**Ndufs4, NADH dehydrogenase [ubiquinone] iron-sulfur protein 4, mitochondrial in Rattus norvegicus**

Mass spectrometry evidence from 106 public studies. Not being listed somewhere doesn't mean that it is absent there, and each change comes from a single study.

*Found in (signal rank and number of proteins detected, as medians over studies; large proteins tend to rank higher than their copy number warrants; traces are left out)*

- kidney tubules  #160 of 5900 (1 study)
- heart left ventricle  #160 of 3300 (5 studies, 160 to 410)
- left ventricle  #220 of 5400 (1 study)
- glomerulus  #240 of 6200 (1 study)
- right ventricle  #220 of 3200 (2 studies, 140 to 300)
- heart  #200 of 2100 (14 studies, middle half 140 to 210)
- muscle  #180 of 1400 (1 study)
- right atrium  #380 of 5700 (1 study)
- cerebral cortex  #320 of 3900 (1 study)
- atrial cardiomyocytes  #350 of 4400 (1 study)
- left atrium  #440 of 5600 (1 study)
- nucleus accumbens  #460 of 5900 (2 studies, 420 to 510)
- heart ventricle  #280 of 2100 (1 study)
- skeletal muscle  #320 of 2600 (2 studies, 160 to 470)
- lateral septum  #410 of 3800 (1 study)
- cerebellar white matter  #490 of 4900 (1 study)
- medial amygdala  #470 of 4500 (1 study)
- kidney  #380 of 2900 (5 studies, 240 to 560)
- hippocampus  #500 of 4200 (10 studies, middle half 480 to 760)
- cerebellum molecular layer  #560 of 5100 (1 study)
- spinal cord  #600 of 5500 (4 studies, 380 to 980)
- medial prefrontal cortex  #540 of 4500 (1 study)
- brain  #430 of 2800 (7 studies, 150 to 760)
- INS-1E cells  #820 of 10000 (1 study)
- plantaris muscle  #280 of 1100 (1 study)
- bone marrow mesenchymal stromal cells  #730 of 7300 (1 study)
- visual cortex  #420 of 1900 (1 study)
- submandibular gland  #730 of 4700 (1 study)
- neocortex  #620 of 3300 (1 study)
- cardiomyocytes  #650 of 3500 (4 studies, 290 to 860)
- primitive heart tube  #960 of 7100 (1 study)
- primary hepatocytes  #560 of 2200 (1 study)
- spinal dorsal horn  #510 of 1700 (1 study)
- liver  #750 of 3000 (14 studies, middle half 630 to 970)
- gastrocnemius muscle  #280 of 400 (1 study)
- cortical neurons  #820 of 3300 (2 studies, 760 to 890)
- frontal cortex  #1100 of 5800 (2 studies)
- cultured neuronal cells  #1200 of 6300 (1 study)
- spermatocytes  #1100 of 4300 (1 study)
- heart primordium  #1400 of 7200 (1 study)
- trigeminal ganglion  #1200 of 4800 (1 study)
- INS-1 832/13 cells  #1000 of 3200 (1 study)
- R28 cells  #1200 of 4200 (1 study)
- spermatids  #1200 of 4200 (1 study)
- spleen  #1000 of 2600 (1 study)
- INS-1 cells  #1500 of 5000 (1 study)
- testis  #1200 of 3000 (4 studies, 1000 to 1900)
- lung  #1700 of 5100 (3 studies, 1200 to 2600)
- ovary  #1200 of 2400 (1 study)
- colon  #1100 of 1800 (1 study)
- NR8383 cells  #2100 of 6000 (1 study)
- cardiac fibroblasts  #1500 of 2800 (1 study)
- cardiomyocyte-neuron co-culture  #1500 of 2500 (1 study)
- prostate  #2000 of 3900 (1 study)
- RCS cells  #1800 of 3400 (1 study)
- neurointermediate lobe of pituitary  #2800 of 7400 (2 studies, 2400 to 3200)
- PC12 cells  #2000 of 3600 (1 study)
- thymus  #2200 of 3800 (1 study)
- Sertoli cells  #2400 of 4400 (1 study)
- astrocytes  #2400 of 3700 (1 study)

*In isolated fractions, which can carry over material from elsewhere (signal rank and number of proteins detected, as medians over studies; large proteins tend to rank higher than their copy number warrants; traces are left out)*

- right ventricle, mitochondria  #64 of 2500 (1 study)
- kidney, mitochondria  #46 of 810 (1 study)
- INS-1E cells, nucleus  #260 of 9300 (1 study)
- hippocampus, synaptosomes  #250 of 2100 (1 study)
- liver, microsomes  #420 of 5400 (1 study)
- INS-1E cells, membranes  #700 of 9300 (1 study)
- frontal cortex, synaptosomes  #630 of 6700 (1 study)
- heart, mitochondria  #230 of 790 (1 study)
- striatum, membranes  #460 of 2400 (1 study)
- spermatids, manchette  #410 of 1700 (1 study)
- hippocampus, synaptoneurosomes  #620 of 3800 (1 study)
- L6 myoblasts, membranes  #1000 of 6200 (1 study)

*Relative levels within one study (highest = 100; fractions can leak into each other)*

- left ventricle 100, right ventricle 57, right atrium 38, left atrium 30
- heart 100, skeletal muscle 31, kidney 17, brain 14, down to lung 1
- kidney 100, skeletal muscle 95, lung 18, testis 17
- kidney 100, brain 79, liver 46, testis 22
- tumor cell spheroids 100, microvascular fragment spheroids 43
- fractions of INS-1E cells: nucleus 100, membranes 20, whole 16, cytoplasm 1

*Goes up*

- liver of male Sprague-Dawley rats | pork protein diet vs casein diet | 1.6x (n=10)
- precision-cut liver slices from adult Wistar rats cultured ex vivo | collagenase (24 h) vs untreated | 1.5x (n=3)

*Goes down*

- angiotumoroids of primary rat breast tumor cells co-cultured with adipose-derived microvascular fragments in low-attachment culture vs spheroids of primary rat breast tumor cells grown in low-attachment culture | angiotumoroid (tumor cells plus microvascular fragments) vs tumor cell spheroid | quantified only in Tumor spheroid (n=4)
- neonatal rat ventricular myocytes in culture | Tbx18 transduction vs GFP transduction | 1.5x (n=5)

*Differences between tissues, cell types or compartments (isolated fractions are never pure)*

- Rattus norvegicus | brain vs liver | 1.7x higher (n=3)
- Rattus norvegicus | cardiac fibroblasts vs cardiomyocytes | 2.9x lower (n=3)
- femoral bone tissue of rats | defect callus with scaffold vs contralateral bone, diabetic rats, 21 days | 1.7x higher (n=4)
- Rattus norvegicus INS-1E cells | cytoplasm vs total lysate | 88x lower (n=3)
- Rattus norvegicus INS-1E cells | nucleus vs total lysate | 5.8x higher (n=3)
- Rattus norvegicus | kidney vs lung | 13x higher (n=8, technical repeats)
- Rattus norvegicus | kidney vs liver | 2x higher (n=3)
- Rattus norvegicus | tubules vs glomeruli, after ex vivo perifusion | 2x higher (n=3)
- heart tissue of rats | left atrium vs left ventricle | 3.4x lower (n=3)
- Rattus norvegicus | lung vs kidney | 5.9x lower (n=4)
- Rattus norvegicus | skeletal muscle vs liver, both fresh frozen | 7.6x higher (n=4)
- Rattus norvegicus | skeletal muscle vs heart | 2.7x lower (n=8, technical repeats)
- Rattus norvegicus | testis vs liver, both fresh frozen | 1.8x lower (n=4)
- Rattus norvegicus | testis vs kidney | 5.6x lower (n=4)
- Rattus norvegicus | testis vs liver | 2.1x lower (n=3)